Tyrosine methyl ester

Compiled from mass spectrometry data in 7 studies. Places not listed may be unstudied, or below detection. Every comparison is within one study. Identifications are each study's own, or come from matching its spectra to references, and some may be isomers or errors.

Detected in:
fruit (Eriobotrya japonica); 1 study
glioblastoma cells (Homo sapiens); 1 study
IMR-90 cells (Homo sapiens); 1 study
blood plasma (Mus musculus); 1 study
T cells (Mus musculus); 1 study

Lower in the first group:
amoxicillin vs vehicle — luminal contents of the cecum of C57BL/6 mice — 4x (n=6)
amoxicillin vs vehicle — luminal contents of the colon of C57BL/6 mice — 3.1x (n=5)
colorectal cancer vs healthy controls — human feces — 2.1x (n=30)